Ugt36Ba (APZ42_033795) in Daphnia magna

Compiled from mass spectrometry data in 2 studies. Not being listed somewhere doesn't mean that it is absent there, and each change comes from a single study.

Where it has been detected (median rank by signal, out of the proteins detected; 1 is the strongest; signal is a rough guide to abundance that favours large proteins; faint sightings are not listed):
  gut; rank 640 of 5000 (1 study)
  whole body; rank 1600 of 4400 (1 study)
  whole organism; rank 1200 of 2300 (1 study)